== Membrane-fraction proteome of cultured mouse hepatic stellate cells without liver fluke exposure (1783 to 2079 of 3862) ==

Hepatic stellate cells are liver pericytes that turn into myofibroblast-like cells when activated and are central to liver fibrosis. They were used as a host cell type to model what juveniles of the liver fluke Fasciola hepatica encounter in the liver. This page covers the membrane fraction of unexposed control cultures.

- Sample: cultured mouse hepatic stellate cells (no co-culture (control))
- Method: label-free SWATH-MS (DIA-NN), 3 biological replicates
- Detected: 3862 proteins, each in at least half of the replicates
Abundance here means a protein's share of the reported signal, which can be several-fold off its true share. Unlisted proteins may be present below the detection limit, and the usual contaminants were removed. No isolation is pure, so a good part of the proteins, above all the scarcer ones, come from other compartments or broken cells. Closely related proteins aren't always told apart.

Rank,Gene,Accession,Share (ppm),Found in,Annotated in
1783,Cycs,P62897,53,3/3,mitochondrion
1784,Srsf4,Q8VE97,53,3/3,nucleus
1785,Ola1,Q9CZ30,53,3/3,cytoplasm and nucleus
1786,Steap3,Q8CI59,53,3/3,endosome membrane
1787,Bola1,Q9D8S9,53,3/3,mitochondrion
1788,Aqr,Q8CFQ3,53,3/3,nucleus and nucleoplasm
1789,Ranbp1,P34022,53,3/3,
1790,Pdcd6,P12815,53,3/3,endoplasmic reticulum and cytoplasmic vesicle
1791,Ppie,Q9QZH3,53,3/3,nucleus
1792,Gcsh,Q91WK5,53,3/3,mitochondrion
1793,Stxbp1,O08599,52,3/3,cytoplasm and cytosol
1794,Dglucy,Q8BH86,52,3/3,mitochondrion
1795,Exosc10,P56960,52,3/3,cytoplasm and nucleus
1796,Acp6,Q8BP40,52,3/3,mitochondrion
1797,Psmb7,P70195,52,3/3,cytoplasm and nucleus
1798,Kif2a,P28740,52,3/3,cytoplasm and cytoskeleton
1799,Ppid,Q9CR16,52,3/3,cytoplasm and nucleus
1800,Copg1,Q9QZE5,52,3/3,cytoplasm and cytosol
1801,Etf1,Q8BWY3,52,3/3,cytoplasm
1802,Gpnmb,Q99P91,52,3/3,cell membrane and melanosome membrane
1803,L2hgdh,Q91YP0,52,3/3,mitochondrion
1804,Atad1,Q9D5T0,52,3/3,mitochondrion and peroxisome
1805,Cdc37,Q61081,52,3/3,cytoplasm
1806,Scfd1,Q8BRF7,52,3/3,cytoplasm and endoplasmic reticulum
1807,Rrp9,Q91WM3,52,3/3,nucleus and nucleolus
1808,Zcchc8,Q9CYA6,51,3/3,nucleus and nucleoplasm
1809,Timm22,Q9CQ85,51,3/3,mitochondrion
1810,Mgat1,P27808,51,3/3,Golgi and cytoplasm
1811,Akap12,Q9WTQ5,51,3/3,cytoplasm and cytoskeleton
1812,Dhcr7,O88455,51,3/3,endoplasmic reticulum
1813,Psmc6,P62334,51,3/3,cytoplasm and nucleus
1814,Mfap1a/Mfap1b,C0HKD8,51,3/3,nucleus
1815,Igf1r,Q60751,51,3/3,cell membrane
1816,Amacr,O09174,51,3/3,peroxisome and mitochondrion
1817,Spryd7,Q3TFQ1,51,3/3,
1818,Gla,P51569,51,3/3,lysosome
1819,Nop14,Q8R3N1,51,3/3,nucleus and nucleolus
1820,Rpa1,Q8VEE4,51,3/3,nucleus and pml body
1821,Plbd2,Q3TCN2,51,3/3,lysosome
1822,Dag1,Q62165,51,3/3,secreted and extracellular space
1823,Cask,O70589,51,3/3,nucleus and cytoplasm
1824,Retreg3,Q9CQV4,51,3/3,endoplasmic reticulum
1825,Ubl5,Q9EPV8,50,3/3,cytoplasm and nucleus
1826,Dhrs7,Q9CXR1,50,3/3,endoplasmic reticulum
1827,Actl6a,Q9Z2N8,50,3/3,nucleus
1828,Kgd4,Q9CQX8,50,3/3,mitochondrion
1829,Sec13,Q9D1M0,50,3/3,cytoplasmic vesicle and copii-coated vesicle membrane
1830,Opa1,P58281,50,3/3,mitochondrion
1831,Ndufa3,Q9CQ91,50,3/3,mitochondrion
1832,Ptgr3,Q8BGC4,50,3/3,peroxisome
1833,Pole3,Q9JKP7,50,3/3,nucleus
1834,Pip4p2,Q9CZX7,50,3/3,late endosome membrane and lysosome
1835,Lsm7,Q9CQQ8,50,3/3,nucleus
1836,Exosc6,Q8BTW3,50,3/3,cytoplasm and nucleus
1837,Pura,P42669,50,3/3,nucleus
1838,Nsfl1c,Q9CZ44,50,3/3,nucleus and Golgi
1839,Hars2,Q99KK9,50,3/3,mitochondrion
1840,Wdr33,Q8K4P0,50,3/3,nucleus
1841,Vma12,Q5SYH2,50,3/3,cytoplasmic vesicle and copi-coated vesicle membrane
1842,Dhrs13,Q5SS80,50,3/3,secreted
1843,Mrpl32,Q9DCI9,50,3/3,mitochondrion
1844,Cd151,O35566,49,3/3,cell membrane
1845,Kctd10,Q922M3,49,3/3,nucleus
1846,Pon2,Q62086,49,3/3,membrane
1847,Armc10,Q9D0L7,49,3/3,endoplasmic reticulum and mitochondrion
1848,Cpsf7,Q8BTV2,49,3/3,nucleus and cytoplasm
1849,Gfpt1,P47856,49,3/3,
1850,Pfdn2,O70591,49,3/3,nucleus and cytoplasm
1851,Cavin3,Q91VJ2,49,3/3,cytoplasm and cytosol
1852,Nsa2,Q9CR47,49,3/3,nucleus and nucleolus
1853,Ndufa12,Q7TMF3,49,3/3,mitochondrion
1854,Cebpz,P53569,49,3/3,nucleus
1855,Abt1,Q9QYL7,49,3/3,nucleus and nucleolus
1856,Igfbp4,P47879,49,3/3,secreted
1857,Naga,Q9QWR8,49,3/3,lysosome
1858,Pspc1,Q8R326,49,3/3,nucleus and nucleolus
1859,Zc3hav1,Q3UPF5,49,3/3,cytoplasm and nucleus
1860,Lrpap1,P55302,49,3/3,rough endoplasmic reticulum lumen and endoplasmic reticulum
1861,Dnajb12,Q9QYI4,49,3/3,endoplasmic reticulum and nucleus
1862,Pdxdc1,Q99K01,49,3/3,
1863,Lyplal1,Q3UFF7,49,3/3,cytoplasm and cytosol
1864,Prpf38b,Q80SY5,49,3/3,nucleus
1865,Rap2c,Q8BU31,49,3/3,cytoplasm and recycling endosome membrane
1866,Rab22a,P35285,49,3/3,endosome membrane and cell membrane
1867,Dnlz,Q9D113,49,3/3,mitochondrion
1868,Abracl,Q4KML4,49,3/3,
1869,Ppif,Q99KR7,49,3/3,mitochondrion
1870,Nes,Q6P5H2,48,3/3,
1871,Abcb1b,P06795,48,3/3,cell membrane and apical cell membrane
1872,Ubl4a,P21126,48,3/3,cytoplasm and cytosol
1873,Get1,Q8K0D7,48,3/3,endoplasmic reticulum
1874,Spr,Q64105,48,3/3,cytoplasm
1875,Fundc2,Q9D6K8,48,3/3,mitochondrion and nucleus
1876,Tns1,E9Q0S6,48,3/3,cell surface and cell junction
1877,Scamp2,Q9ERN0,48,3/3,Golgi and recycling endosome membrane
1878,Igsf8,Q8R366,48,3/3,cell membrane
1879,Chrac1,Q9JKP8,48,2/3,nucleus
1880,Cstf1,Q99LC2,48,3/3,nucleus
1881,Armc1,Q9D7A8,48,3/3,cytoplasm and mitochondrion
1882,Agpat3,Q9D517,48,3/3,endoplasmic reticulum and nucleus
1883,Nrp2,O35375,48,3/3,membrane
1884,Napg,Q9CWZ7,48,3/3,membrane and Golgi
1885,Erap1,Q9EQH2,48,3/3,endoplasmic reticulum
1886,Flii,Q9JJ28,48,3/3,nucleus and cytoplasm
1887,Dhodh,O35435,48,3/3,mitochondrion
1888,Fech,P22315,48,3/3,mitochondrion
1889,Col3a1,P08121,48,3/3,secreted and extracellular space
1890,Arhgef2,Q60875,48,3/3,cytoplasm and cytoskeleton
1891,Eif4g2,Q62448,48,3/3,
1892,Xdh,Q00519,48,3/3,cytoplasm and peroxisome
1893,Exosc5,Q9CRA8,47,3/3,nucleus and nucleolus
1894,Agpat1,O35083,47,3/3,endoplasmic reticulum
1895,Lipa,Q9Z0M5,47,3/3,lysosome
1896,Mtap,Q9CQ65,47,3/3,cytoplasm and nucleus
1897,Mtpap,Q9D0D3,47,3/3,cytoplasm and mitochondrion
1898,Axl,Q00993,47,3/3,cell membrane
1899,Stim1,P70302,47,3/3,cell membrane and endoplasmic reticulum
1900,Rsu1,Q01730,47,3/3,
1901,Rab3gap1,Q80UJ7,47,3/3,cytoplasm and endoplasmic reticulum
1902,Ergic2,Q9CR89,47,3/3,endoplasmic reticulum and Golgi
1903,Vasp,P70460,47,3/3,cytoplasm and cytoskeleton
1904,Hdhd3,Q9CYW4,47,3/3,
1905,Map6,Q7TSJ2,47,3/3,cytoplasm and cytoskeleton
1906,Mrpl49,Q9CQ40,47,3/3,mitochondrion
1907,Abcc3,B2RX12,47,3/3,basolateral cell membrane and basal cell membrane
1908,Abhd12,Q99LR1,47,3/3,endoplasmic reticulum and mitochondrion
1909,Eif4g3,Q80XI3,47,3/3,
1910,Mia2,Q91ZV0,47,3/3,endoplasmic reticulum
1911,Sdc4,O35988,47,3/3,membrane and secreted
1912,Acbd3,Q8BMP6,47,3/3,Golgi and mitochondrion
1913,Mrps35,Q8BJZ4,47,3/3,mitochondrion
1914,Erlin1,Q91X78,47,3/3,endoplasmic reticulum
1915,Dync1li1,Q8R1Q8,47,3/3,cytoplasm and chromosome
1916,transcript=maker-scaffold10x_172_pilon-snap-gene-0.73-mRNA-1,maker-scaffold10x_172_pilon-snap-gene-0.,47,3/3,
1917,Cacybp,Q9CXW3,47,3/3,nucleus and cytoplasm
1918,Rbfox2,Q8BP71,47,3/3,nucleus and cytoplasm
1919,Vta1,Q9CR26,47,3/3,cytoplasm and endosome membrane
1920,Arpc5l,Q9D898,47,3/3,cytoplasm and cytoskeleton
1921,Bag6,Q9Z1R2,47,3/3,cytoplasm and cytosol
1922,Ddah1,Q9CWS0,47,3/3,
1923,Dock7,Q8R1A4,46,3/3,cell projection and axon
1924,Bckdk,O55028,46,3/3,mitochondrion
1925,Cntnap1,O54991,46,3/3,membrane and cell junction
1926,Gbf1,Q6DFZ1,46,3/3,Golgi and endoplasmic reticulum
1927,transcript=maker-scaffold10x_125_pilon-augustus-gene-0.76-mRNA-1,maker-scaffold10x_125_pilon-augustus-gen,46,3/3,
1928,Mpdu1,Q9R0Q9,46,3/3,membrane
1929,Senp3,Q9EP97,46,3/3,nucleus and nucleolus
1930,Marchf6,Q6ZQ89,46,3/3,endoplasmic reticulum
1931,Plpbp,Q9Z2Y8,46,3/3,
1932,Fat1,A0A087WRT4,46,3/3,
1933,Nudc,O35685,46,3/3,cytoplasm and cytoskeleton
1934,Acox3,Q9EPL9,46,3/3,peroxisome
1935,Prl2c2/Prl2c3,P04095,46,3/3,secreted and endoplasmic reticulum
1936,Ei24,Q61070,46,3/3,nucleus and cytoplasm
1937,Plaur,P35456,46,3/3,cell membrane and secreted
1938,Acacb/Acaca,E9Q4Z2,46,3/3,mitochondrion
1939,Prkd3,Q8K1Y2,46,3/3,cytoplasm and membrane
1940,Aup1,P70295,46,3/3,endoplasmic reticulum and lipid droplet
1941,Psmb4,P99026,46,3/3,cytoplasm and nucleus
1942,transcript=maker-scaffold10x_8_pilon-snap-gene-0.1-mRNA-1,maker-scaffold10x_8_pilon-snap-gene-0.1-,46,2/3,
1943,Usp14,Q9JMA1,46,3/3,cytoplasm and cell membrane
1944,Poglut2,Q9JHP7,46,3/3,endoplasmic reticulum
1945,Sdf2l1,Q9ESP1,46,3/3,endoplasmic reticulum
1946,Rnf2,Q9CQJ4,46,3/3,nucleus and cytoplasm
1947,Farsa,Q8C0C7,46,3/3,cytoplasm
1948,Hspg2,Q05793,46,3/3,secreted and extracellular space
1949,Atp13a1,Q9EPE9,46,3/3,endoplasmic reticulum
1950,Bag2,Q91YN9,46,3/3,
1951,Lpp,Q8BFW7,46,3/3,nucleus and cytoplasm
1952,Vkorc1l1,Q6TEK5,46,3/3,endoplasmic reticulum
1953,Cdk9,Q99J95,46,3/3,nucleus and cytoplasm
1954,Ttyh2,Q3TH73,46,3/3,cell membrane
1955,Ogt,Q8CGY8,45,3/3,cytoplasm and nucleus
1956,Abcf1,Q6P542,45,3/3,cytoplasm and nucleus
1957,Wdr46,Q9Z0H1,45,3/3,nucleus and nucleolus
1958,Uap1l1,Q3TW96,45,3/3,
1959,Mta3/Mta2,Q924K8,45,3/3,nucleus and cytoplasm
1960,Strn,O55106,45,3/3,cytoplasm and membrane
1961,Mrm3,Q5ND52,45,3/3,mitochondrion
1962,Ap3b1,Q9Z1T1,45,3/3,cytoplasmic vesicle and clathrin-coated vesicle membrane
1963,Mbd3,Q9Z2D8,45,3/3,nucleus and chromosome
1964,Clybl,Q8R4N0,45,3/3,mitochondrion
1965,Mtx2,O88441,45,3/3,mitochondrion
1966,Skp1,Q9WTX5,45,3/3,
1967,Clpb,Q60649,45,3/3,mitochondrion
1968,Sec31a,Q3UPL0,45,3/3,cytoplasm and cytoplasmic vesicle
1969,Exosc2,Q8VBV3,45,3/3,cytoplasm and nucleus
1970,Kpna1,Q60960,45,3/3,cytoplasm and nucleus
1971,Tnpo1,Q8BFY9,45,3/3,cytoplasm and nucleus
1972,Fam98b,Q80VD1,45,3/3,nucleus and cytoplasm
1973,Arf5,P84084,45,3/3,Golgi and cytoplasm
1974,Ptges3,Q9R0Q7,45,3/3,cytoplasm
1975,Cox6a1,P43024,45,3/3,mitochondrion
1976,Kif5b,Q61768,45,3/3,cytoplasm and cytoskeleton
1977,Chchd3,Q9CRB9,45,3/3,mitochondrion and cytoplasm
1978,Alkbh5,Q3TSG4,45,3/3,nucleus
1979,Tmed4,Q8R1V4,45,3/3,endoplasmic reticulum
1980,Ngdn,Q9DB96,45,3/3,nucleus and nucleolus
1981,Ppa2,Q91VM9,45,3/3,mitochondrion
1982,Leo1,Q5XJE5,45,3/3,nucleus
1983,Ide,Q9JHR7,45,3/3,cytoplasm and cytosol
1984,Stub1,Q9WUD1,44,3/3,cytoplasm and nucleus
1985,Bad,Q61337,44,3/3,mitochondrion and cytoplasm
1986,Igf2bp2,Q5SF07,44,3/3,nucleus and cytoplasm
1987,Mccc1,Q99MR8,44,3/3,mitochondrion
1988,Sod1,P08228,44,3/3,cytoplasm and nucleus
1989,Samm50,Q8BGH2,44,3/3,mitochondrion and cytoplasm
1990,Txndc15,Q6P6J9,44,3/3,cell projection and cilium membrane
1991,Jak1,P52332,44,3/3,endomembrane system
1992,Agk,Q9ESW4,44,3/3,mitochondrion
1993,Mars2,Q499X9,44,3/3,mitochondrion
1994,Tars2,Q3UQ84,44,3/3,mitochondrion
1995,Csnk1a1,Q8BK63,44,3/3,cytoplasm and cytoskeleton
1996,Cst3,P21460,44,3/3,secreted
1997,Erbb2,P70424,44,3/3,cell membrane and cell projection
1998,Mgst1,Q91VS7,44,3/3,endoplasmic reticulum and mitochondrion
1999,Chd4,Q6PDQ2,44,3/3,nucleus and cytoplasm
2000,Chmp3,Q9CQ10,44,3/3,cytoplasm and cytosol
2001,Nol11,Q8BJW5,44,3/3,nucleus and nucleolus
2002,Lpcat3,Q91V01,44,3/3,endoplasmic reticulum
2003,Pi4ka,E9Q3L2,44,3/3,cytoplasm and cell membrane
2004,Mical2,Q8BML1,44,3/3,cytoplasm and nucleus
2005,Rbm15,Q0VBL3,44,3/3,nucleus and nucleoplasm
2006,Mvp,Q9EQK5,44,3/3,cytoplasm and nucleus
2007,Samhd1,Q60710,44,3/3,nucleus and chromosome
2008,Gmps,Q3THK7,43,3/3,cytoplasm and cytosol
2009,Ccn1,P18406,43,3/3,secreted
2010,Rfc3,Q8R323,43,3/3,nucleus
2011,Cenpv,Q9CXS4,43,3/3,chromosome and centromere
2012,Rpl37a,P61514,43,3/3,cytoplasm
2013,Fkbp4,P30416,43,3/3,cytoplasm and cytosol
2014,Dnajc11,Q5U458,43,2/3,mitochondrion
2015,Tubg1,P83887,43,3/3,cytoplasm and cytoskeleton
2016,Gcn1,E9PVA8,43,3/3,cytoplasm
2017,Grb2,Q60631,43,3/3,nucleus and cytoplasm
2018,Ccnyl1,D3YUJ3,43,3/3,cell membrane
2019,H1-0,P10922,43,3/3,nucleus and chromosome
2020,Cpne3,Q8BT60,43,3/3,nucleus and cytoplasm
2021,Qars1,Q8BML9,43,3/3,cytoplasm and cytosol
2022,Pfkl,P12382,43,3/3,cytoplasm
2023,Pebp1,P70296,43,3/3,cytoplasm
2024,Rab12,P35283,43,3/3,recycling endosome membrane and lysosome
2025,Ap1g1,P22892,43,3/3,Golgi and cytoplasmic vesicle
2026,Col5a1,O88207,43,3/3,secreted and extracellular space
2027,Tmem9,Q9CR23,43,3/3,lysosome and late endosome membrane
2028,Lgals8,Q9JL15,43,3/3,cytoplasmic vesicle and cytoplasm
2029,Eif3m,Q99JX4,43,3/3,cytoplasm
2030,Exoc8,Q6PGF7,43,3/3,cytoplasm and perinuclear region
2031,Ndc1,Q8VCB1,43,3/3,nucleus and nuclear pore complex
2032,Diablo,Q9JIQ3,43,3/3,mitochondrion and cytoplasm
2033,Ptx3,P48759,43,3/3,secreted
2034,Sf3b5,Q923D4,43,3/3,nucleus
2035,Lims1,Q99JW4,42,3/3,cell junction and focal adhesion
2036,Dync1i2,O88487,42,3/3,cytoplasm and cytoskeleton
2037,Eml4,Q3UMY5,42,3/3,cytoplasm and cytoskeleton
2038,Slc35f6,Q8VE96,42,3/3,mitochondrion and lysosome
2039,Slc38a2,Q8CFE6,42,3/3,cell membrane
2040,Polrmt,Q8BKF1,42,3/3,mitochondrion
2041,Odr4,Q4PJX1,42,3/3,membrane
2042,Psph,Q99LS3,42,3/3,cytoplasm and cytosol
2043,Aimp2,Q8R010,42,3/3,cytoplasm and cytosol
2044,Gapvd1,Q6PAR5,42,3/3,membrane and endosome
2045,Farsb,Q9WUA2,42,3/3,cytoplasm
2046,Mapk3,Q63844,42,3/3,cytoplasm and nucleus
2047,transcript=maker-scaffold10x_239_pilon-snap-gene-0.4-mRNA-1,maker-scaffold10x_239_pilon-snap-gene-0.,42,3/3,
2048,Vwa8,Q8CC88,42,3/3,mitochondrion
2049,Dpm3,Q9D1Q4,42,3/3,endoplasmic reticulum
2050,Rcc1,Q8VE37,42,3/3,nucleus and chromosome
2051,Eny2,Q9JIX0,42,3/3,nucleus and nucleoplasm
2052,Isca1,Q9D924,42,3/3,mitochondrion
2053,Stx4,P70452,42,3/3,cell membrane and cell projection
2054,Srp54,P14576,42,3/3,nucleus and cytoplasm
2055,Sh3glb1,Q9JK48,42,3/3,cytoplasm and Golgi
2056,Bcs1l,Q9CZP5,42,3/3,mitochondrion
2057,Sco2,Q8VCL2,42,3/3,mitochondrion
2058,Dhfr,P00375,42,3/3,mitochondrion and cytoplasm
2059,Atp6v1f,Q9D1K2,42,3/3,cytoplasmic vesicle and secretory vesicle
2060,Oxa1l,Q8BGA9,41,3/3,mitochondrion
2061,Glg1,Q61543,41,3/3,cell membrane and Golgi
2062,Slc35b2,Q91ZN5,41,3/3,Golgi
2063,Mrps18b,Q99N84,41,3/3,mitochondrion
2064,Pdcd10,Q8VE70,41,3/3,cytoplasm and Golgi
2065,Ap1s1,P61967,41,3/3,Golgi and cytoplasmic vesicle membrane
2066,Xpnpep3,B7ZMP1,41,3/3,mitochondrion and cytoplasm
2067,B4gat1,Q8BWP8,41,3/3,Golgi
2068,Smndc1,Q8BGT7,41,3/3,nucleus and cajal body
2069,Ube2m,P61082,41,3/3,
2070,Mtpn,P62774,41,3/3,cytoplasm and nucleus
2071,Ubap2l,Q80X50,41,3/3,nucleus and chromosome
2072,H2az1/H2az2,P0C0S6,41,3/3,nucleus and chromosome
2073,Washc1,Q8VDD8,41,3/3,early endosome membrane and recycling endosome membrane
2074,Trappc8,A0A286YCX6,41,3/3,
2075,Edem3,Q2HXL6,41,3/3,endoplasmic reticulum
2076,Mrpl14,Q9D1I6,41,3/3,mitochondrion
2077,Ncbp2,Q9CQ49,41,3/3,nucleus and cytoplasm
2078,Poldip3,Q8BG81,41,3/3,nucleus and cytoplasm
2079,Os9,Q8K2C7,41,3/3,endoplasmic reticulum